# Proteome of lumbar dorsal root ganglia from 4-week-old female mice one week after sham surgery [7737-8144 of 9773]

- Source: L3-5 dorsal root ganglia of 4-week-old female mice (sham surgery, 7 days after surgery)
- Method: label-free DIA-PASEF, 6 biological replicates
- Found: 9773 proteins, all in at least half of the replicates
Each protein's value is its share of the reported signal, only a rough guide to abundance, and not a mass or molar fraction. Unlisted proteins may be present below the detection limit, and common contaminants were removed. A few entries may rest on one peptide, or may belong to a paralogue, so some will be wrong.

rank,gene name,protein,abundance (ppm),detected in
7737,Tbc1d1,TBC1 domain family member 1,8.7,6/6
7738,Mlh1,DNA mismatch repair protein Mlh1,8.7,6/6
7739,Ltbp3,Latent-transforming growth factor beta-binding protein 3,8.7,6/6
7740,Ptprt,Receptor-type tyrosine-protein phosphatase T,8.7,6/6
7741,Ctdspl,CTD small phosphatase-like protein,8.7,6/6
7742,Dnaaf9,Dynein axonemal assembly factor 9,8.7,6/6
7743,Pacc1,Proton-activated chloride channel,8.7,6/6
7744,Tpd52l1,Tumor protein D53,8.7,6/6
7745,Polr2f,"DNA-directed RNA polymerases I, II, and III subunit RPABC2",8.7,6/6
7746,Arl14ep,ARL14 effector protein,8.7,6/6
7747,Map3k3,Mitogen-activated protein kinase kinase kinase 3,8.7,6/6
7748,Rchy1,RING finger and CHY zinc finger domain-containing protein 1,8.7,6/6
7749,Tp53bp2,Apoptosis-stimulating of p53 protein 2,8.7,6/6
7750,Smc5,Structural maintenance of chromosomes protein 5,8.6,6/6
7751,Synpr,Synaptoporin,8.6,5/6
7752,Ptprm,Receptor-type tyrosine-protein phosphatase mu,8.6,6/6
7753,C9orf72,Guanine nucleotide exchange factor C9orf72 homolog,8.6,6/6
7754,Tmem38b,Trimeric intracellular cation channel type B,8.6,6/6
7755,H2-Eb1,,8.6,6/6
7756,Serpina10,Protein Z-dependent protease inhibitor,8.6,6/6
7757,Ngef,Ephexin-1,8.6,5/6
7758,Thap11,THAP domain-containing protein 11,8.6,6/6
7759,Ptprk,Receptor-type tyrosine-protein phosphatase kappa,8.6,6/6
7760,Cgrrf1,Cell growth regulator with RING finger domain protein 1,8.6,6/6
7761,Chuk,Inhibitor of nuclear factor kappa-B kinase subunit alpha,8.6,6/6
7762,Kmt2b,Histone-lysine N-methyltransferase 2B,8.6,6/6
7763,Yrdc,Threonylcarbamoyl-AMP synthase,8.6,6/6
7764,Ccdc85b,Coiled-coil domain-containing protein 85B,8.6,6/6
7765,Gprasp3,G protein-coupled receptor associated sorting protein 3,8.6,5/6
7766,Cep112,Centrosomal protein of 112 kDa,8.6,6/6
7767,Wiz,Protein Wiz,8.6,6/6
7768,Nudt17,m7GpppN-mRNA hydrolase NUDT17,8.6,6/6
7769,Smc2,Structural maintenance of chromosomes protein 2,8.6,6/6
7770,Mill2,MHC class I-like protein MILL2,8.5,6/6
7771,Pyhin1,Pyrin and HIN domain-containing protein 1,8.5,6/6
7772,Topbp1,DNA topoisomerase 2-binding protein 1,8.5,3/6
7773,Banp,Protein BANP,8.5,6/6
7774,Ccdc80,Coiled-coil domain-containing protein 80,8.5,6/6
7775,Eif1b,Eukaryotic translation initiation factor 1b,8.5,5/6
7776,Parp2,Poly [ADP-ribose] polymerase 2,8.5,6/6
7777,Polr2j,DNA-directed RNA polymerase II subunit RPB11,8.5,6/6
7778,Ttc28,Tetratricopeptide repeat protein 28,8.5,6/6
7779,Adra2a,Alpha-2A adrenergic receptor,8.5,6/6
7780,Rnaseh2a,Ribonuclease H2 subunit A,8.5,6/6
7781,Klhl20,Kelch-like protein 20,8.5,6/6
7782,Man1a1,"Mannosyl-oligosaccharide 1,2-alpha-mannosidase IA",8.5,6/6
7783,Brpf1,Peregrin,8.5,6/6
7784,Fkrp,Ribitol 5-phosphate transferase FKRP,8.5,6/6
7785,Atf6,Cyclic AMP-dependent transcription factor ATF-6 alpha,8.5,4/6
7786,Itgb1bp1,Integrin beta-1-binding protein 1,8.5,6/6
7787,Spry4,Protein sprouty homolog 4,8.5,6/6
7788,Jmjd7,Bifunctional peptidase and (3S)-lysyl hydroxylase Jmjd7,8.5,6/6
7789,Spata2,Spermatogenesis-associated protein 2,8.5,6/6
7790,Riok1,Serine/threonine-protein kinase RIO1,8.5,6/6
7791,Pde1b,"Dual specificity calcium/calmodulin-dependent 3',5'-cyclic nucleotide phosphodiesterase 1B",8.4,6/6
7792,Nrxn2,,8.4,6/6
7793,Gldc,"Glycine dehydrogenase (decarboxylating), mitochondrial",8.4,6/6
7794,Asb1,Ankyrin repeat and SOCS box protein 1,8.4,6/6
7795,Klhdc2,Kelch domain-containing protein 2,8.4,6/6
7796,Kri1,Protein KRI1 homolog,8.4,6/6
7797,Ncf1,Neutrophil cytosol factor 1,8.4,6/6
7798,Rasl10b,Ras-like protein family member 10B,8.4,4/6
7799,Itga9,Integrin alpha-9,8.4,6/6
7800,Dennd2a,DENN domain-containing protein 2A,8.4,6/6
7801,Lin9,Protein lin-9 homolog,8.4,6/6
7802,Itprip,"Inositol 1,4,5-trisphosphate receptor-interacting protein",8.4,6/6
7803,Arl4c,ADP-ribosylation factor-like protein 4C,8.4,6/6
7804,Dnmt3a,DNA (cytosine-5)-methyltransferase 3A,8.4,6/6
7805,Eapp,E2F-associated phosphoprotein,8.4,6/6
7806,Agmo,Alkylglycerol monooxygenase,8.4,6/6
7807,Edem2,ER degradation-enhancing alpha-mannosidase-like protein 2,8.4,6/6
7808,Ngdn,Neuroguidin,8.4,6/6
7809,Tram1l1,Translocating chain-associated membrane protein 1-like 1,8.4,6/6
7810,Zhx1,Zinc fingers and homeoboxes protein 1,8.4,6/6
7811,Cox4i2,"Cytochrome c oxidase subunit 4 isoform 2, mitochondrial",8.4,6/6
7812,Trpm7,Transient receptor potential cation channel subfamily M member 7,8.4,6/6
7813,Garem1,GRB2-associated and regulator of MAPK protein,8.4,6/6
7814,Rnf220,E3 ubiquitin-protein ligase Rnf220,8.4,6/6
7815,Ajuba,LIM domain-containing protein ajuba,8.4,3/6
7816,Pan3,PAN2-PAN3 deadenylation complex subunit Pan3,8.3,6/6
7817,Znf768,Zinc finger protein 768,8.3,6/6
7818,Chml,Rab proteins geranylgeranyltransferase component A 2,8.3,6/6
7819,Tnrc6a,Trinucleotide repeat-containing gene 6A protein,8.3,6/6
7820,Scd2,Stearoyl-CoA desaturase 2,8.3,5/6
7821,Ckmt2,"Creatine kinase S-type, mitochondrial",8.3,6/6
7822,Eps8l2,Epidermal growth factor receptor kinase substrate 8-like protein 2,8.3,6/6
7823,Apba3,Amyloid-beta A4 precursor protein-binding family A member 3,8.3,6/6
7824,Med14,Mediator of RNA polymerase II transcription subunit 14,8.3,6/6
7825,Myl4,Myosin light chain 4,8.3,6/6
7826,Ksr2,Kinase suppressor of Ras 2,8.3,6/6
7827,Klhdc10,Kelch domain-containing protein 10,8.3,6/6
7828,Emg1,Ribosomal RNA small subunit methyltransferase NEP1,8.3,6/6
7829,Ints12,Integrator complex subunit 12,8.3,6/6
7830,Pcnx1,Pecanex-like protein 1,8.3,6/6
7831,Csmd1,CUB and sushi domain-containing protein 1,8.3,6/6
7832,Cbx4,E3 SUMO-protein ligase CBX4,8.3,6/6
7833,Rab36,Ras-related protein Rab-36,8.3,6/6
7834,Elfn1,Protein ELFN1,8.3,6/6
7835,Mpnd,MPN domain-containing protein,8.3,6/6
7836,Sema4a,Semaphorin-4A,8.3,6/6
7837,Fbxo25,F-box only protein 25,8.3,6/6
7838,Tnnt3,"Troponin T, fast skeletal muscle",8.3,6/6
7839,Siah1a,E3 ubiquitin-protein ligase SIAH1A,8.3,6/6
7840,Jun,Transcription factor Jun,8.3,6/6
7841,Alas1,"5-aminolevulinate synthase, non-specific, mitochondrial",8.3,6/6
7842,Ddx31,ATP-dependent DNA helicase DDX31,8.3,6/6
7843,Usp28,Ubiquitin carboxyl-terminal hydrolase 28,8.3,6/6
7844,Spred1,"Sprouty-related, EVH1 domain-containing protein 1",8.3,6/6
7845,Sdk2,Protein sidekick-2,8.2,6/6
7846,Ece2,Endothelin-converting enzyme 2,8.2,6/6
7847,Relb,Transcription factor RelB,8.2,4/6
7848,Hus1,Checkpoint protein HUS1,8.2,6/6
7849,Grip1,Glutamate receptor-interacting protein 1,8.2,6/6
7850,St3gal2,"CMP-N-acetylneuraminate-beta-galactosamide-alpha-2,3-sialyltransferase 2",8.2,6/6
7851,Tesk2,Dual specificity testis-specific protein kinase 2,8.2,6/6
7852,C1qtnf1,Complement C1q tumor necrosis factor-related protein 1,8.2,6/6
7853,TCAIM,"T-cell activation inhibitor, mitochondrial",8.2,6/6
7854,Clic6,Chloride intracellular channel protein 6,8.2,6/6
7855,Sppl3,Signal peptide peptidase-like 3,8.2,6/6
7856,Rlim,E3 ubiquitin-protein ligase RLIM,8.2,6/6
7857,Dlc1,Rho GTPase-activating protein 7,8.2,6/6
7858,Tbx2,T-box transcription factor TBX2,8.2,6/6
7859,Entrep3,Protein ENTREP3,8.2,6/6
7860,St6gal1,"Beta-galactoside alpha-2,6-sialyltransferase 1",8.2,6/6
7861,Kmt2c,Histone-lysine N-methyltransferase 2C,8.2,5/6
7862,Hdac10,Polyamine deacetylase HDAC10,8.2,6/6
7863,Rdh10,Retinol dehydrogenase 10,8.2,6/6
7864,Maf1,Repressor of RNA polymerase III transcription MAF1 homolog,8.2,6/6
7865,Ubr7,Putative E3 ubiquitin-protein ligase UBR7,8.2,6/6
7866,Dhx40,Probable ATP-dependent RNA helicase DHX40,8.2,6/6
7867,Tmem208,Transmembrane protein 208,8.2,6/6
7868,Cdk2ap1,Cyclin-dependent kinase 2-associated protein 1,8.1,6/6
7869,Tbxas1,Thromboxane-A synthase,8.1,6/6
7870,Mbtps1,Membrane-bound transcription factor site-1 protease,8.1,5/6
7871,Loxl3,Lysyl oxidase homolog 3,8.1,6/6
7872,Anapc11,Anaphase-promoting complex subunit 11,8.1,6/6
7873,Robo2,Roundabout homolog 2,8.1,6/6
7874,Dhtkd1,2-oxoadipate dehydrogenase complex component E1,8.1,6/6
7875,Gfod2,Glucose-fructose oxidoreductase domain-containing protein 2,8.1,6/6
7876,Clec11a,C-type lectin domain family 11 member A,8.1,6/6
7877,Med13,Mediator of RNA polymerase II transcription subunit 13,8.1,6/6
7878,Thbs3/Thbs4,Thrombospondin-3,8.1,6/6
7879,Ogfrl1,Opioid growth factor receptor-like protein 1,8.1,6/6
7880,Hesx1,Homeobox expressed in ES cells 1,8.1,3/6
7881,Gtf2h1,General transcription factor IIH subunit 1,8.1,6/6
7882,Utp14a,U3 small nucleolar RNA-associated protein 14 homolog A,8.1,6/6
7883,Snx25,Sorting nexin-25,8.1,6/6
7884,Atxn1l,Ataxin-1-like,8.1,6/6
7885,Kat5,Histone acetyltransferase KAT5,8.1,6/6
7886,Elac1,Zinc phosphodiesterase ELAC protein 1,8.1,6/6
7887,Sap30bp,SAP30-binding protein,8.1,6/6
7888,Nab1,NGFI-A-binding protein 1,8.1,6/6
7889,Zdhhc5,Palmitoyltransferase ZDHHC5,8.1,6/6
7890,Fbxo28,F-box only protein 28,8.1,6/6
7891,Slc35a2,UDP-galactose translocator,8,6/6
7892,Synpo2,Synaptopodin-2,8,6/6
7893,Pbx2,Pre-B-cell leukemia transcription factor 2,8,6/6
7894,Lgr4,Leucine-rich repeat-containing G-protein coupled receptor 4,8,6/6
7895,Smug1,Single-strand selective monofunctional uracil DNA glycosylase,8,6/6
7896,Pbx1,Pre-B-cell leukemia transcription factor 1,8,6/6
7897,Meaf6,Chromatin modification-related protein MEAF6,8,6/6
7898,Axin1,Axin-1,8,5/6
7899,St7,Suppressor of tumorigenicity 7 protein,8,6/6
7900,Efcc1,EF-hand and coiled-coil domain-containing protein 1,8,6/6
7901,Haus5,HAUS augmin-like complex subunit 5,8,6/6
7902,Rcc1l,RCC1-like G exchanging factor-like protein,8,6/6
7903,Cdc42bpg,Serine/threonine-protein kinase MRCK gamma,8,6/6
7904,Elmod1,ELMO domain-containing protein 1,8,6/6
7905,Bach1,Transcription regulator protein BACH1,8,6/6
7906,Fzr1,Fizzy-related protein homolog,8,6/6
7907,Gls2,"Glutaminase liver isoform, mitochondrial",8,6/6
7908,Cactin,Splicing factor Cactin,8,6/6
7909,Nfyc,Nuclear transcription factor Y subunit gamma,8,6/6
7910,Senp6,Sentrin-specific protease 6,8,6/6
7911,Vav1,Proto-oncogene vav,8,6/6
7912,Fam76a,Protein FAM76A,8,6/6
7913,Nckap1l,Nck-associated protein 1-like,8,6/6
7914,Arid4b,AT-rich interactive domain-containing protein 4B,8,6/6
7915,Mast2,Microtubule-associated serine/threonine-protein kinase 2,8,6/6
7916,Mpeg1,Macrophage-expressed gene 1 protein,8,6/6
7917,Wnt5a,Protein Wnt-5a,8,6/6
7918,Nos3,Nitric oxide synthase 3,8,6/6
7919,Nyap2,Neuronal tyrosine-phosphorylated phosphoinositide-3-kinase adapter 2,8,6/6
7920,Rrp15,RRP15-like protein,8,6/6
7921,Nop53,Ribosome biogenesis protein NOP53,8,6/6
7922,Dennd11,DENN domain-containing protein 11,8,6/6
7923,Igfals,Insulin-like growth factor-binding protein complex acid labile subunit,8,6/6
7924,Surf2,Surfeit locus protein 2,8,6/6
7925,Mid1,E3 ubiquitin-protein ligase Midline-1,8,6/6
7926,Scn4a,Sodium channel protein type 4 subunit alpha,8,5/6
7927,Tdp1,Tyrosyl-DNA phosphodiesterase 1,8,6/6
7928,Cdk13,Cyclin-dependent kinase 13,8,6/6
7929,Ecm2,Extracellular matrix protein 2,8,6/6
7930,Nhsl2,NHS-like protein 2,7.9,6/6
7931,Nek4,Serine/threonine-protein kinase Nek4,7.9,6/6
7932,Riok2,Serine/threonine-protein kinase RIO2,7.9,6/6
7933,Smim14,Small integral membrane protein 14,7.9,6/6
7934,Polg,DNA polymerase subunit gamma-1,7.9,6/6
7935,Hivep2,Transcription factor HIVEP2,7.9,6/6
7936,Hspb11,,7.9,6/6
7937,Amot,Angiomotin,7.9,6/6
7938,Kansl3,KAT8 regulatory NSL complex subunit 3,7.9,6/6
7939,Sppl2b,Signal peptide peptidase-like 2B,7.9,6/6
7940,Chchd5,Coiled-coil-helix-coiled-coil-helix domain-containing protein 5,7.9,6/6
7941,Ilrun,Protein ILRUN,7.9,6/6
7942,Cep43,Centrosomal protein 43,7.9,6/6
7943,Herpud1,Homocysteine-responsive endoplasmic reticulum-resident ubiquitin-like domain member 1 protein,7.9,6/6
7944,Lrrc14,Leucine-rich repeat-containing protein 14,7.9,6/6
7945,Rab38,Ras-related protein Rab-38,7.9,6/6
7946,Rfesd,Rieske domain-containing protein,7.9,6/6
7947,Ptp4a3,Protein tyrosine phosphatase type IVA 3,7.9,6/6
7948,Otub2,Ubiquitin thioesterase OTUB2,7.9,6/6
7949,Imp4,U3 small nucleolar ribonucleoprotein protein IMP4,7.9,6/6
7950,S1pr2,Sphingosine 1-phosphate receptor 2,7.9,6/6
7951,Hgh1,Protein HGH1 homolog,7.9,6/6
7952,Mttp,Microsomal triglyceride transfer protein large subunit,7.9,6/6
7953,Igfbp4,Insulin-like growth factor-binding protein 4,7.9,6/6
7954,Lzts1,Leucine zipper putative tumor suppressor 1,7.9,6/6
7955,Ccdc97,Coiled-coil domain-containing protein 97,7.9,6/6
7956,Zfp91,E3 ubiquitin-protein ligase ZFP91,7.9,6/6
7957,Dtnbp1,Dysbindin,7.9,6/6
7958,Alox5,Polyunsaturated fatty acid 5-lipoxygenase,7.9,6/6
7959,Tmc6,Transmembrane channel-like protein 6,7.8,6/6
7960,Adgrg4,Adhesion G-protein coupled receptor G4,7.8,5/6
7961,Ss18l1,Calcium-responsive transactivator,7.8,6/6
7962,Rbm12b2,RNA-binding protein 12B-B,7.8,6/6
7963,Nkap,NF-kappa-B-activating protein,7.8,5/6
7964,Cdc42ep3,Cdc42 effector protein 3,7.8,5/6
7965,Arel1,Apoptosis-resistant E3 ubiquitin protein ligase 1,7.8,6/6
7966,Adgrb1,Adhesion G protein-coupled receptor B1,7.8,6/6
7967,Ovos,,7.8,4/6
7968,Troap,Tastin,7.8,3/6
7969,Dcaf10,DDB1- and CUL4-associated factor 10,7.8,6/6
7970,Plcl2,Inactive phospholipase C-like protein 2,7.8,6/6
7971,Il5ra,Interleukin-5 receptor subunit alpha,7.8,4/6
7972,Klhl29,Kelch-like protein 29,7.8,6/6
7973,Ints8,Integrator complex subunit 8,7.8,6/6
7974,Castor1/Castor2,Cytosolic arginine sensor for mTORC1 subunit 1,7.8,5/6
7975,Faap100,Fanconi anemia core complex-associated protein 100,7.8,6/6
7976,Slc39a14,Metal cation symporter ZIP14,7.8,4/6
7977,Myct1,Myc target protein 1,7.8,6/6
7978,Gcfc2,Intron Large complex component GCFC2,7.8,6/6
7979,Polr3e,DNA-directed RNA polymerase III subunit RPC5,7.8,6/6
7980,C5ar1,C5a anaphylatoxin chemotactic receptor 1,7.7,6/6
7981,Arnt,Aryl hydrocarbon receptor nuclear translocator,7.7,6/6
7982,Parm1,Prostate androgen-regulated mucin-like protein 1 homolog,7.7,4/6
7983,Sike1,Suppressor of IKBKE 1,7.7,6/6
7984,Tmem130,Transmembrane protein 130,7.7,6/6
7985,Vill,Villin-like protein,7.7,6/6
7986,Rxra,Retinoic acid receptor RXR-alpha,7.7,6/6
7987,Mal2,Protein MAL2,7.7,6/6
7988,Rbks,Ribokinase,7.7,6/6
7989,Lrp10,Low-density lipoprotein receptor-related protein 10,7.7,6/6
7990,Napepld,N-acyl-phosphatidylethanolamine-hydrolyzing phospholipase D,7.7,6/6
7991,Wdhd1,WD repeat and HMG-box DNA-binding protein 1,7.7,6/6
7992,Ngb,Neuroglobin,7.7,5/6
7993,Bloc1s4,Biogenesis of lysosome-related organelles complex 1 subunit 4,7.7,6/6
7994,Aph1b,Gamma-secretase subunit APH-1B,7.7,6/6
7995,Kdm5c,Lysine-specific demethylase 5C,7.7,6/6
7996,Ppfibp2,Liprin-beta-2,7.7,6/6
7997,Kcnc3,Voltage-gated potassium channel KCNC3,7.7,6/6
7998,Rgs4,Regulator of G-protein signaling 4,7.7,6/6
7999,Slit2,Slit homolog 2 protein,7.7,6/6
8000,Dis3l,DIS3-like exonuclease 1,7.7,6/6
8001,Six4,Homeobox protein SIX4,7.7,6/6
8002,Pot1,Protection of telomeres protein 1,7.7,6/6
8003,Mex3c,RNA-binding E3 ubiquitin-protein ligase MEX3C,7.6,6/6
8004,Kat2b,Histone acetyltransferase KAT2B,7.6,6/6
8005,Adgrb3,Adhesion G protein-coupled receptor B3,7.6,6/6
8006,Serpina3a/Serpina3m/Serpina3n,Serine protease inhibitor A3A,7.6,6/6
8007,Slc20a1,Sodium-dependent phosphate transporter 1,7.6,6/6
8008,Ap5m1,AP-5 complex subunit mu-1,7.6,6/6
8009,Matn4,Matrilin-4,7.6,6/6
8010,Sdc2,Syndecan-2,7.6,6/6
8011,Taf7,Transcription initiation factor TFIID subunit 7,7.6,6/6
8012,Cenpb,Major centromere autoantigen B,7.6,6/6
8013,Tchp,Trichoplein keratin filament-binding protein,7.6,5/6
8014,Rpgrip1l,Protein fantom,7.6,6/6
8015,Etv6,Transcription factor ETV6,7.6,6/6
8016,Edrf1,Erythroid differentiation-related factor 1,7.6,6/6
8017,Myoc,Myocilin,7.6,6/6
8018,Higd1a,"HIG1 domain family member 1A, mitochondrial",7.6,4/6
8019,Bbs9,Protein PTHB1,7.6,6/6
8020,Sdad1,Protein SDA1 homolog,7.6,6/6
8021,Slx9,Ribosome biogenesis protein SLX9 homolog,7.6,6/6
8022,Cox10,"Protoheme IX farnesyltransferase, mitochondrial",7.6,6/6
8023,A3galt2,"Alpha-1,3-galactosyltransferase 2",7.6,6/6
8024,Ntan1,Protein N-terminal asparagine amidohydrolase,7.6,6/6
8025,Pias3,E3 SUMO-protein ligase PIAS3,7.6,6/6
8026,Tbxa2r,Thromboxane A2 receptor,7.6,5/6
8027,Smad9,Mothers against decapentaplegic homolog 9,7.6,6/6
8028,Ccdc126,Coiled-coil domain-containing protein 126,7.6,6/6
8029,Tmem237,Transmembrane protein 237,7.6,6/6
8030,Pold3,DNA polymerase delta subunit 3,7.6,6/6
8031,Ap5s1,AP-5 complex subunit sigma-1,7.6,5/6
8032,Slc43a2,Large neutral amino acids transporter small subunit 4,7.6,6/6
8033,Slc38a9,Neutral amino acid transporter 9,7.5,6/6
8034,Zgpat,Zinc finger CCCH-type with G patch domain-containing protein,7.5,6/6
8035,Arhgap29,Rho GTPase-activating protein 29,7.5,6/6
8036,Efcab14,EF-hand calcium-binding domain-containing protein 14,7.5,6/6
8037,Jmjd6,Bifunctional arginine demethylase and lysyl-hydroxylase JMJD6,7.5,6/6
8038,Fam89b,Leucine repeat adapter protein 25,7.5,4/6
8039,Srebf1,Sterol regulatory element-binding protein 1,7.5,6/6
8040,Tafa2,Chemokine-like protein TAFA-2,7.5,6/6
8041,Kin,DNA/RNA-binding protein KIN17,7.5,6/6
8042,Phlpp2,PH domain leucine-rich repeat-containing protein phosphatase 2,7.5,6/6
8043,Dgka,Diacylglycerol kinase alpha,7.5,6/6
8044,Pcnx3,Pecanex-like protein 3,7.5,6/6
8045,Blzf1,Golgin-45,7.5,6/6
8046,Sox2,Transcription factor SOX-2,7.5,5/6
8047,Ube2q2,Ubiquitin-conjugating enzyme E2 Q2,7.5,6/6
8048,Gabra1/Gabra2/Gabra3,Gamma-aminobutyric acid receptor subunit alpha-1,7.5,6/6
8049,Fam83f,Protein FAM83F,7.5,6/6
8050,Mob3a,MOB kinase activator 3A,7.5,6/6
8051,Tyrp1,"5,6-dihydroxyindole-2-carboxylic acid oxidase",7.5,6/6
8052,Fnbp4,Formin-binding protein 4,7.5,6/6
8053,Pank3,Pantothenate kinase 3,7.5,6/6
8054,Accs,1-aminocyclopropane-1-carboxylate synthase-like protein 1,7.5,6/6
8055,Rsrc1,Serine/Arginine-related protein 53,7.5,5/6
8056,Wsb2,WD repeat and SOCS box-containing protein 2,7.5,6/6
8057,Cdyl,Chromodomain Y-like protein,7.5,6/6
8058,Egr2,E3 SUMO-protein ligase EGR2,7.4,6/6
8059,Cyp4b1/Cyp4x1,Cytochrome P450 4B1,7.4,6/6
8060,Ugt1a7,UDP-glucuronosyltransferase 1A7,7.4,6/6
8061,Phf1,PHD finger protein 1,7.4,6/6
8062,Tbc1d32,Protein broad-minded,7.4,6/6
8063,Flywch1,FLYWCH-type zinc finger-containing protein 1,7.4,6/6
8064,Sp3,Transcription factor Sp3,7.4,6/6
8065,Mgat4a,"Alpha-1,3-mannosyl-glycoprotein 4-beta-N-acetylglucosaminyltransferase A",7.4,6/6
8066,Tnfrsf1a,Tumor necrosis factor receptor superfamily member 1A,7.4,4/6
8067,Sdsl,Serine dehydratase-like,7.4,6/6
8068,Tmem79,Transmembrane protein 79,7.4,6/6
8069,Sgk3,Serine/threonine-protein kinase Sgk3,7.4,6/6
8070,Cep162,Centrosomal protein of 162 kDa,7.4,5/6
8071,Kat6b/Kat7/Kat8,Histone acetyltransferase KAT6B,7.4,5/6
8072,Bcl10,B-cell lymphoma/leukemia 10,7.4,6/6
8073,Snx11,Sorting nexin-11,7.4,6/6
8074,Brd8,Bromodomain-containing protein 8,7.4,6/6
8075,Psen2,Presenilin-2,7.4,6/6
8076,Loxl2,Lysyl oxidase homolog 2,7.4,6/6
8077,Slc25a26,Mitochondrial S-adenosylmethionine carrier protein,7.4,6/6
8078,Jak2,Tyrosine-protein kinase JAK2,7.4,6/6
8079,Npm3,Nucleoplasmin-3,7.4,6/6
8080,Hmces,Abasic site processing protein HMCES,7.4,6/6
8081,Mettl15,12S rRNA N(4)-cytidine methyltransferase METTL15,7.3,6/6
8082,Rhpn2,Rhophilin-2,7.3,6/6
8083,Ehbp1l1,EH domain-binding protein 1-like protein 1,7.3,6/6
8084,Noc2l,Nucleolar complex protein 2 homolog,7.3,6/6
8085,Phc3,Polyhomeotic-like protein 3,7.3,6/6
8086,Dnajc28,DnaJ homolog subfamily C member 28,7.3,6/6
8087,Rif1,Telomere-associated protein RIF1,7.3,6/6
8088,Dusp23,Dual specificity protein phosphatase 23,7.3,6/6
8089,Eps8l3,Epidermal growth factor receptor kinase substrate 8-like protein 3,7.3,5/6
8090,Mapk7,Mitogen-activated protein kinase 7,7.3,6/6
8091,Eed,Polycomb protein EED,7.3,6/6
8092,Cox19,Cytochrome c oxidase assembly protein COX19,7.3,6/6
8093,Adcy6,Adenylate cyclase type 6,7.3,6/6
8094,Noc4l,Nucleolar complex protein 4 homolog,7.3,6/6
8095,Taf1,Transcription initiation factor TFIID subunit 1,7.3,6/6
8096,Dnai3,Dynein axonemal intermediate chain 3,7.3,3/6
8097,Sgpp2,Sphingosine-1-phosphate phosphatase 2,7.3,6/6
8098,Bloc1s3,Biogenesis of lysosome-related organelles complex 1 subunit 3,7.3,6/6
8099,Pbld2,Phenazine biosynthesis-like domain-containing protein 2,7.3,6/6
8100,Rspry1,RING finger and SPRY domain-containing protein 1,7.3,6/6
8101,Bak1,Bcl-2 homologous antagonist/killer,7.3,6/6
8102,Ap1g2,AP-1 complex subunit gamma-like 2,7.3,6/6
8103,Dnajc25,DnaJ homolog subfamily C member 25,7.3,6/6
8104,Msantd4,Myb/SANT-like DNA-binding domain-containing protein 4,7.2,3/6
8105,Pcdha4/Pcdha7,Protocadherin alpha-4,7.2,6/6
8106,Ppef2,Serine/threonine-protein phosphatase with EF-hands 2,7.2,4/6
8107,Acp5,Tartrate-resistant acid phosphatase type 5,7.2,5/6
8108,Yeats2,YEATS domain-containing protein 2,7.2,6/6
8109,Gdpd2,Glycerophosphoinositol inositolphosphodiesterase GDPD2,7.2,6/6
8110,Pdf,"Peptide deformylase, mitochondrial",7.2,6/6
8111,Wdr75,WD repeat-containing protein 75,7.2,6/6
8112,Cibar1,CBY1-interacting BAR domain-containing protein 1,7.2,6/6
8113,Nr2c2ap,Nuclear receptor 2C2-associated protein,7.2,6/6
8114,Fuom,Fucose mutarotase,7.2,5/6
8115,Ammecr1l,AMMECR1-like protein,7.2,6/6
8116,Plin1,Perilipin-1,7.2,5/6
8117,Cpb2,Carboxypeptidase B2,7.2,6/6
8118,Fgd5,"FYVE, RhoGEF and PH domain-containing protein 5",7.2,6/6
8119,Zbtb11,Zinc finger and BTB domain-containing protein 11,7.2,6/6
8120,Rce1,CAAX prenyl protease 2,7.2,6/6
8121,Fzd1,Frizzled-1,7.2,6/6
8122,Thra,Thyroid hormone receptor alpha,7.2,6/6
8123,Prdm12,PR domain zinc finger protein 12,7.2,6/6
8124,Myl11,Myosin regulatory light chain 11,7.2,4/6
8125,Mfsd9,Major facilitator superfamily domain-containing protein 9,7.2,5/6
8126,Spock3,Testican-3,7.2,6/6
8127,Cyp2d26,Cytochrome P450 2D26,7.2,5/6
8128,Bri3,Membrane protein BRI3,7.2,3/6
8129,Chd9,Chromodomain-helicase-DNA-binding protein 9,7.2,6/6
8130,Polr3k,DNA-directed RNA polymerase III subunit RPC10,7.2,6/6
8131,Icoslg,ICOS ligand,7.2,6/6
8132,Ranbp17/Xpo7,Ran-binding protein 17,7.2,6/6
8133,Trnp1,TMF-regulated nuclear protein 1,7.2,6/6
8134,Ddx49,Probable ATP-dependent RNA helicase DDX49,7.2,6/6
8135,Kat8,Histone acetyltransferase KAT8,7.1,6/6
8136,Cep290,Centrosomal protein of 290 kDa,7.1,6/6
8137,Ttf2,Transcription termination factor 2,7.1,6/6
8138,Polr1g,DNA-directed RNA polymerase I subunit RPA34,7.1,6/6
8139,Zfp28/Zfp30/Zfp82/…,Zinc finger protein 28,7.1,5/6
8140,Tmem59l,Transmembrane protein 59-like,7.1,6/6
8141,Kdm5b,Lysine-specific demethylase 5B,7.1,6/6
8142,Casz1,Zinc finger protein castor homolog 1,7.1,6/6
8143,Uxt,Protein UXT,7.1,6/6
8144,Prtn3,Myeloblastin,7.1,6/6